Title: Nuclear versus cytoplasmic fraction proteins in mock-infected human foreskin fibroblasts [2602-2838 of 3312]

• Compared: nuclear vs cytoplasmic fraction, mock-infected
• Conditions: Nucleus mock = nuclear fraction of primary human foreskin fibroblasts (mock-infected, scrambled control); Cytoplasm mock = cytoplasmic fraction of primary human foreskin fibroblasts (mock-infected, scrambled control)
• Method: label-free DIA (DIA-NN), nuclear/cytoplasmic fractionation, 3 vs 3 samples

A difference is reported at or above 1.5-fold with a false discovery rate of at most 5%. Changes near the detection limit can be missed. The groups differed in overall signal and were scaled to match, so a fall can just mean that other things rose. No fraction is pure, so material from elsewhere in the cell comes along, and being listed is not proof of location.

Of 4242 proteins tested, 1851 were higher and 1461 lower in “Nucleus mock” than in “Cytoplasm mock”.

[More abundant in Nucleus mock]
Gene	Accession	Name	Factor	Consistent replicates
XYLT2	Q9H1B5	Xylosyltransferase 2	2.4-fold	3/3
RFX1	P22670	MHC class II regulatory factor RFX1	2.4-fold	3/3
MYOF	Q9NZM1	Myoferlin	2.4-fold	3/3
DIP2C	Q9Y2E4	Disco-interacting protein 2 homolog C	2.4-fold	3/3
PLK1	P53350	Serine/threonine-protein kinase PLK1	2.4-fold	3/3
NFYB	P25208	Nuclear transcription factor Y subunit beta	2.4-fold	3/3
PSMD4	P55036	26S proteasome non-ATPase regulatory subunit 4	2.4-fold	3/3
POLR3C	Q9BUI4	DNA-directed RNA polymerase III subunit RPC3	2.4-fold	3/3
PSMD3	O43242	26S proteasome non-ATPase regulatory subunit 3	2.4-fold	3/3
ERBIN	Q96RT1	Erbin	2.4-fold	3/3
COL6A1	P12109	Collagen alpha-1(VI) chain	2.3-fold	3/3
FMR1	Q06787	Fragile X messenger ribonucleoprotein 1	2.3-fold	3/3
BUD23	O43709	18S rRNA (guanine-N(7))-methyltransferase	2.3-fold	3/3
MAGI1	Q96QZ7	Membrane-associated guanylate kinase, WW and PDZ domain-containing protein 1	2.3-fold	3/3
PRPF18	Q99633	Pre-mRNA-splicing factor 18	2.3-fold	2/2
CHLSN	Q9BRJ6	Protein cholesin	2.3-fold	3/3
POMT2	Q9UKY4	Protein O-mannosyl-transferase 2	2.3-fold	3/3
RPS27L	Q71UM5	Ribosomal protein eS27-like	2.3-fold	3/3
ELP3	Q9H9T3	Elongator complex protein 3	2.3-fold	3/3
PSMD6	Q15008	26S proteasome non-ATPase regulatory subunit 6	2.3-fold	3/3
NLRX1	Q86UT6	NLR family member X1	2.3-fold	3/3
TPX2	Q9ULW0	Targeting protein for Xklp2	2.3-fold	3/3
RDX	P35241	Radixin	2.3-fold	3/3
PSMD8	P48556	26S proteasome non-ATPase regulatory subunit 8	2.3-fold	3/3
FXR1	P51114	RNA-binding protein FXR1	2.3-fold	3/3
RASSF8	Q8NHQ8	Ras association domain-containing protein 8	2.3-fold	3/3
EP300/CREBBP	Q09472	Histone acetyltransferase p300	2.3-fold	3/3
DSP	P15924	Desmoplakin	2.3-fold	3/3
MPDZ	O75970	Multiple PDZ domain protein	2.3-fold	3/3
MLLT1	Q03111	Protein ENL	2.3-fold	3/3
PIGO	Q8TEQ8	GPI ethanolamine phosphate transferase 3, catalytic subunit	2.3-fold	3/3
CAPZA2	P47755	F-actin-capping protein subunit alpha-2	2.3-fold	3/3
PARD3	Q8TEW0	Partitioning defective 3 homolog	2.3-fold	3/3
ADRM1	Q16186	Proteasomal ubiquitin receptor ADRM1	2.3-fold	3/3
LGALS1	P09382	Galectin-1	2.3-fold	3/3
PSMB7	Q99436	Proteasome subunit beta type-7	2.3-fold	3/3
NECTIN3	Q9NQS3	Nectin-3	2.3-fold	3/3
CHD1	O14646	Chromodomain-helicase-DNA-binding protein 1	2.3-fold	3/3
DOCK6/DOCK7	Q96HP0	Dedicator of cytokinesis protein 6	2.3-fold	3/3
JCAD	Q9P266	Junctional cadherin 5-associated protein	2.3-fold	3/3
SP3	Q02447	Transcription factor Sp3	2.3-fold	2/2
TFAM	Q00059	Transcription factor A, mitochondrial	2.3-fold	3/3
ZNF593	O00488	Zinc finger protein 593	2.3-fold	3/3
HTRA1	Q92743	Serine protease HTRA1	2.3-fold	3/3
TM9SF3	Q9HD45	Transmembrane 9 superfamily member 3	2.3-fold	3/3
MSI2	Q96DH6	RNA-binding protein Musashi homolog 2	2.3-fold	3/3
MACO1	Q8N5G2	Macoilin	2.3-fold	2/2
MFSD12	Q6NUT3	Major facilitator superfamily domain-containing protein 12	2.3-fold	3/3
CSNK2B	P67870	Casein kinase II subunit beta	2.2-fold	3/3
TPST1	O60507	Protein-tyrosine sulfotransferase 1	2.2-fold	3/3
APPL2	Q8NEU8	DCC-interacting protein 13-beta	2.2-fold	3/3
MXRA8	Q9BRK3	Matrix remodeling-associated protein 8	2.2-fold	3/3
GPATCH11	Q8N954	G patch domain-containing protein 11	2.2-fold	3/3
DCAF7	P61962	DDB1- and CUL4-associated factor 7	2.2-fold	3/3
VAPA	Q9P0L0	Vesicle-associated membrane protein-associated protein A	2.2-fold	3/3
CBX4	O00257	E3 SUMO-protein ligase CBX4	2.2-fold	3/3
REPS1	Q96D71	RalBP1-associated Eps domain-containing protein 1	2.2-fold	3/3
ATP11B	Q9Y2G3	Phospholipid-transporting ATPase IF	2.2-fold	3/3
PSMD13	Q9UNM6	26S proteasome non-ATPase regulatory subunit 13	2.2-fold	3/3
SLC2A6	Q9UGQ3	Solute carrier family 2, facilitated glucose transporter member 6	2.2-fold	3/3
CREBBP	Q92793	CREB-binding protein	2.2-fold	3/3
CHRAC1	Q9NRG0	Chromatin accessibility complex protein 1	2.2-fold	3/3
TLN2	Q9Y4G6	Talin-2	2.2-fold	3/3
AKAP9	Q99996	A-kinase anchor protein 9	2.2-fold	3/3
IGF2R	P11717	Cation-independent mannose-6-phosphate receptor	2.2-fold	3/3
MYO1C	O00159	Unconventional myosin-Ic	2.2-fold	3/3
DPP4	P27487	Dipeptidyl peptidase 4	2.2-fold	3/3
NHERF2	Q15599	Na(+)/H(+) exchange regulatory cofactor NHE-RF2	2.2-fold	3/3
TMEM9B	Q9NQ34	Transmembrane protein 9B	2.2-fold	3/3
GTF2I	P78347	General transcription factor II-I	2.2-fold	3/3
ARMCX3	Q9UH62	Armadillo repeat-containing X-linked protein 3	2.2-fold	3/3
UBIAD1	Q9Y5Z9	UbiA prenyltransferase domain-containing protein 1	2.2-fold	3/3
OGT	O15294	UDP-N-acetylglucosamine--peptide N-acetylglucosaminyltransferase 110 kDa subunit	2.2-fold	3/3
NFYA	P23511	Nuclear transcription factor Y subunit alpha	2.2-fold	3/3
SERINC1	Q9NRX5	Serine incorporator 1	2.2-fold	3/3
YBX1	P67809	Y-box-binding protein 1	2.2-fold	3/3
SLC35F6	Q8N357	Solute carrier family 35 member F6	2.2-fold	3/3
TRIM33	Q9UPN9	E3 ubiquitin-protein ligase TRIM33	2.2-fold	3/3
ABHD13	Q7L211	Protein ABHD13	2.2-fold	3/3
FBLN2	P98095	Fibulin-2	2.2-fold	3/3
PSIP1	O75475	PC4 and SFRS1-interacting protein	2.2-fold	3/3
GOSR1	O95249	Golgi SNAP receptor complex member 1	2.2-fold	3/3
PSMD2	Q13200	26S proteasome non-ATPase regulatory subunit 2	2.2-fold	3/3
SYNJ1	O43426	Synaptojanin-1	2.2-fold	3/3
GDAP1	Q8TB36	Ganglioside-induced differentiation-associated protein 1	2.1-fold	3/3
GOLGB1	Q14789	Golgin subfamily B member 1	2.1-fold	3/3
FXR2	P51116	RNA-binding protein FXR2	2.1-fold	3/3
LRRFIP2	Q9Y608	Leucine-rich repeat flightless-interacting protein 2	2.1-fold	3/3
NDUFB1	O75438	NADH dehydrogenase [ubiquinone] 1 beta subcomplex subunit 1	2.1-fold	2/2
RAP2C	Q9Y3L5	Ras-related protein Rap-2c	2.1-fold	3/3
SRSF2	Q01130	Serine/arginine-rich splicing factor 2	2.1-fold	3/3
RBM39	Q14498	RNA-binding protein 39	2.1-fold	3/3
YME1L1	Q96TA2	ATP-dependent zinc metalloprotease YME1L1	2.1-fold	3/3
DIAPH3	Q9NSV4	Protein diaphanous homolog 3	2.1-fold	3/3
TSPAN9	O75954	Tetraspanin-9	2.1-fold	3/3
CCNK	O75909	Cyclin-K	2.1-fold	3/3
BAZ2A	Q9UIF9	Bromodomain adjacent to zinc finger domain protein 2A	2.1-fold	3/3
PHF23	Q9BUL5	PHD finger protein 23	2.1-fold	3/3
SDF4	Q9BRK5	45 kDa calcium-binding protein	2.1-fold	2/2
ITPRIPL2	Q3MIP1	Inositol 1,4,5-trisphosphate receptor-interacting protein-like 2	2.1-fold	3/3
WDR70	Q9NW82	WD repeat-containing protein 70	2.1-fold	3/3
RANBP6	O60518	Ran-binding protein 6	2.1-fold	3/3
MLPH	Q9BV36	Melanophilin	2.1-fold	3/3
CCN1	O00622	CCN family member 1	2.1-fold	3/3
EZR	P15311	Ezrin	2.1-fold	3/3
TJP1	Q07157	Tight junction protein 1	2.1-fold	3/3
EXT2	Q93063	Exostosin-2	2.1-fold	3/3
BSG	P35613	Basigin	2.1-fold	3/3
COX15	Q7KZN9	Heme A synthase COX15	2.1-fold	3/3
CTBP1	Q13363	C-terminal-binding protein 1	2.1-fold	3/3
RHOT2	Q8IXI1	Mitochondrial Rho GTPase 2	2.1-fold	3/3
TBC1D8B	Q0IIM8	TBC1 domain family member 8B	2.1-fold	3/3
LHFPL2	Q6ZUX7	LHFPL tetraspan subfamily member 2 protein	2.1-fold	3/3
RNF40	O75150	E3 ubiquitin-protein ligase BRE1B	2.1-fold	3/3
PIP4P2	Q8N4L2	Type 2 phosphatidylinositol 4,5-bisphosphate 4-phosphatase	2.1-fold	3/3
LRWD1	Q9UFC0	Leucine-rich repeat and WD repeat-containing protein 1	2.1-fold	3/3
GPATCH4	Q5T3I0	G patch domain-containing protein 4	2.1-fold	3/3
WAC	Q9BTA9	WW domain-containing adapter protein with coiled-coil	2.1-fold	3/3
RALA/RALB	P11233	Ras-related protein Ral-A	2.1-fold	3/3

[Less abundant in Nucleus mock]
Gene	Accession	Name	Factor	Consistent replicates
FADS1	O60427	Acyl-CoA (8-3)-desaturase	2.3-fold	2/2
ANKRD17/ANKHD1	O75179	Ankyrin repeat domain-containing protein 17	2.3-fold	2/2
ARAF	P10398	Serine/threonine-protein kinase A-Raf	2.3-fold	2/2
SLAIN2	Q9P270	SLAIN motif-containing protein 2	2.3-fold	3/3
DHX36	Q9H2U1	ATP-dependent DNA/RNA helicase DHX36	2.3-fold	3/3
LARS1	Q9P2J5	Leucine--tRNA ligase, cytoplasmic	2.3-fold	3/3
GOSR2	O14653	Golgi SNAP receptor complex member 2	2.3-fold	3/3
USP9Y/USP9X	O00507	Ubiquitin carboxyl-terminal hydrolase 9Y	2.3-fold	3/3
PTK7	Q13308	Inactive tyrosine-protein kinase 7	2.3-fold	3/3
STRAP	Q9Y3F4	Serine-threonine kinase receptor-associated protein	2.3-fold	3/3
HMOX2	P30519	Heme oxygenase 2	2.3-fold	2/2
SURF4	O15260	Surfeit locus protein 4	2.3-fold	3/3
PLSCR3	Q9NRY6	Phospholipid scramblase 3	2.3-fold	3/3
MRPL13	Q9BYD1	Large ribosomal subunit protein uL13m	2.3-fold	3/3
DOCK1	Q14185	Dedicator of cytokinesis protein 1	2.3-fold	3/3
SCYL2	Q6P3W7	SCY1-like protein 2	2.3-fold	3/3
MRPL4	Q9BYD3	Large ribosomal subunit protein uL4m	2.3-fold	2/2
FAS	P25445	Tumor necrosis factor receptor superfamily member 6	2.3-fold	3/3
FDXR	P22570	NADPH:adrenodoxin oxidoreductase, mitochondrial	2.3-fold	2/2
RBM3	P98179	RNA-binding protein 3	2.3-fold	3/3
STX18	Q9P2W9	Syntaxin-18	2.3-fold	2/2
ISG15	P05161	Ubiquitin-like protein ISG15	2.3-fold	3/3
RTCB	Q9Y3I0	RNA-splicing ligase RtcB homolog	2.3-fold	3/3
EPM2AIP1	Q7L775	EPM2A-interacting protein 1	2.3-fold	2/2
KCMF1	Q9P0J7	E3 ubiquitin-protein ligase KCMF1	2.3-fold	2/2
RPL10	P27635	Large ribosomal subunit protein uL16	2.3-fold	3/3
GPD2	P43304	Glycerol-3-phosphate dehydrogenase, mitochondrial	2.3-fold	3/3
MRPL28	Q13084	Large ribosomal subunit protein bL28m	2.3-fold	2/2
SLC30A7	Q8NEW0	Zinc transporter 7	2.3-fold	3/3
RTF2	Q9BY42	Replication termination factor 2	2.3-fold	3/3
MRPS5	P82675	Small ribosomal subunit protein uS5m	2.3-fold	3/3
MRRF	Q96E11	Ribosome-recycling factor, mitochondrial	2.3-fold	2/2
RPS10	P46783	Small ribosomal subunit protein eS10	2.3-fold	3/3
SLC25A3	Q00325	Solute carrier family 25 member 3	2.3-fold	3/3
TSG101	Q99816	Tumor susceptibility gene 101 protein	2.3-fold	3/3
RAB9A	P51151	Ras-related protein Rab-9A	2.2-fold	3/3
PDHA1	P08559	Pyruvate dehydrogenase E1 component subunit alpha, somatic form, mitochondrial	2.2-fold	3/3
MRPS28	Q9Y2Q9	Small ribosomal subunit protein bS1m	2.2-fold	2/2
SYPL1	Q16563	Synaptophysin-like protein 1	2.2-fold	3/3
MRPL46	Q9H2W6	Large ribosomal subunit protein mL46	2.2-fold	2/2
GCC2	Q8IWJ2	GRIP and coiled-coil domain-containing protein 2	2.2-fold	3/3
RPS2	P15880	Small ribosomal subunit protein uS5	2.2-fold	3/3
GPS1	Q13098	COP9 signalosome complex subunit 1	2.2-fold	3/3
VAMP2/VAMP3	P63027	Vesicle-associated membrane protein 2	2.2-fold	3/3
AHNAK2	Q8IVF2	Protein AHNAK2	2.2-fold	3/3
GGA3	Q9NZ52	ADP-ribosylation factor-binding protein GGA3	2.2-fold	2/2
UBQLN1	Q9UMX0	Ubiquilin-1	2.2-fold	2/2
VPS11	Q9H270	Vacuolar protein sorting-associated protein 11 homolog	2.2-fold	3/3
STBD1	O95210	Starch-binding domain-containing protein 1	2.2-fold	3/3
MRPS22	P82650	Small ribosomal subunit protein mS22	2.2-fold	2/2
QARS1	P47897	Glutamine--tRNA ligase	2.2-fold	3/3
MAP1LC3A	Q9H492	Microtubule-associated protein 1 light chain 3 alpha	2.2-fold	3/3
TXLNG	Q9NUQ3	Gamma-taxilin	2.2-fold	3/3
RTRAF	Q9Y224	RNA transcription, translation and transport factor protein	2.2-fold	3/3
TMEM106B	Q9NUM4	Transmembrane protein 106B	2.2-fold	2/2
GADD45GIP1	Q8TAE8	Large ribosomal subunit protein mL64	2.2-fold	2/2
GPX4	P36969	Phospholipid hydroperoxide glutathione peroxidase GPX4	2.2-fold	3/3
FAM98A	Q8NCA5	Protein FAM98A	2.2-fold	3/3
ZNF207	O43670	BUB3-interacting and GLEBS motif-containing protein ZNF207	2.2-fold	3/3
RPS25	P62851	Small ribosomal subunit protein eS25	2.2-fold	3/3
SELENOF	O60613	Selenoprotein F	2.2-fold	3/3
P4HA1	P13674	Prolyl 4-hydroxylase subunit alpha-1	2.2-fold	3/3
C8orf33	Q9H7E9	UPF0488 protein C8orf33	2.2-fold	2/2
CD151	P48509	CD151 antigen	2.2-fold	3/3
TOM1	O60784	Target of Myb1 membrane trafficking protein	2.2-fold	3/3
WDR13	Q9H1Z4	WD repeat-containing protein 13	2.2-fold	2/2
LMOD1	P29536	Leiomodin-1	2.2-fold	3/3
RPL36AL	Q969Q0	Ribosomal protein eL42-like	2.2-fold	3/3
VBP1	P61758	Prefoldin subunit 3	2.2-fold	2/2
COPS3	Q9UNS2	COP9 signalosome complex subunit 3	2.2-fold	3/3
SELENOS	Q9BQE4	Selenoprotein S	2.2-fold	3/3
SCD	O00767	Stearoyl-CoA desaturase	2.2-fold	3/3
DDB2	Q92466	DNA damage-binding protein 2	2.2-fold	2/2
EEF1E1	O43324	Eukaryotic translation elongation factor 1 epsilon-1	2.2-fold	3/3
ECPAS	Q5VYK3	Proteasome adapter and scaffold protein ECM29	2.2-fold	3/3
EPS15	P42566	Epidermal growth factor receptor substrate 15	2.2-fold	3/3
WNT5A	P41221	Protein Wnt-5a	2.2-fold	2/2
MTDH	Q86UE4	Protein LYRIC	2.1-fold	3/3
STX7	O15400	Syntaxin-7	2.1-fold	3/3
TES	Q9UGI8	Testin	2.1-fold	3/3
VAMP3	Q15836	Vesicle-associated membrane protein 3	2.1-fold	3/3
P3H1	Q32P28	Prolyl 3-hydroxylase 1	2.1-fold	3/3
WDR11	Q9BZH6	WD repeat-containing protein 11	2.1-fold	3/3
CCDC71L	Q8N9Z2	Coiled-coil domain-containing protein 71L	2.1-fold	3/3
MAP1LC3B2/MAP1LC3B	A6NCE7	Microtubule-associated protein 1 light chain 3 beta 2	2.1-fold	3/3
LUC7L2	Q9Y383	Putative RNA-binding protein Luc7-like 2	2.1-fold	3/3
ANKLE2	Q86XL3	Ankyrin repeat and LEM domain-containing protein 2	2.1-fold	2/2
DRAP1	Q14919	Dr1-associated corepressor	2.1-fold	3/3
PEX5	P50542	Peroxisomal targeting signal 1 receptor	2.1-fold	3/3
MRPS31	Q92665	Small ribosomal subunit protein mS31	2.1-fold	2/2
COPS6	Q7L5N1	COP9 signalosome complex subunit 6	2.1-fold	3/3
DVL2	O14641	Segment polarity protein dishevelled homolog DVL-2	2.1-fold	2/2
PTPN1	P18031	Tyrosine-protein phosphatase non-receptor type 1	2.1-fold	3/3
UBL3	O95164	Ubiquitin-like protein 3	2.1-fold	2/2
TMEM70	Q9BUB7	Transmembrane protein 70, mitochondrial	2.1-fold	2/2
WASF2	Q9Y6W5	Actin-binding protein WASF2	2.1-fold	3/3
PIGS	Q96S52	GPI-anchor transamidase component PIGS	2.1-fold	2/2
SH3PXD2B	A1X283	SH3 and PX domain-containing protein 2B	2.1-fold	3/3
PUF60	Q9UHX1	Poly(U)-binding-splicing factor PUF60	2.1-fold	3/3
MEX3D	Q86XN8	RNA-binding protein MEX3D	2.1-fold	2/2
SLC25A11	Q02978	Mitochondrial 2-oxoglutarate/malate carrier protein	2.1-fold	3/3
DEGS1	O15121	Sphingolipid delta(4)-desaturase DES1	2.1-fold	3/3
ASCC3	Q8N3C0	Activating signal cointegrator 1 complex subunit 3	2.1-fold	3/3
KMT2B	Q9UMN6	Histone-lysine N-methyltransferase 2B	2.1-fold	3/3
HOOK3	Q86VS8	Protein Hook homolog 3	2.1-fold	3/3
IFIT5	Q13325	Interferon-induced protein with tetratricopeptide repeats 5	2.1-fold	2/2
ESYT2	A0FGR8	Extended synaptotagmin-2	2.1-fold	3/3
GMFB	P60983	Glia maturation factor beta	2.1-fold	3/3
GOLT1B	Q9Y3E0	Vesicle transport protein GOT1B	2.1-fold	3/3
BICC1	Q9H694	Protein bicaudal C homolog 1	2.1-fold	2/2
CIRBP	Q14011	Cold-inducible RNA-binding protein	2.1-fold	2/2
VPS33A	Q96AX1	Vacuolar protein sorting-associated protein 33A	2-fold	3/3
SLC17A5	Q9NRA2	Sialin	2-fold	3/3
VPS16	Q9H269	Vacuolar protein sorting-associated protein 16 homolog	2-fold	3/3
SLC7A5	Q01650	Large neutral amino acids transporter small subunit 1	2-fold	3/3
COLGALT1	Q8NBJ5	Procollagen galactosyltransferase 1	2-fold	3/3
EIF4G2	P78344	Eukaryotic translation initiation factor 4 gamma 2	2-fold	3/3
HECTD3	Q5T447	E3 ubiquitin-protein ligase HECTD3	2-fold	2/2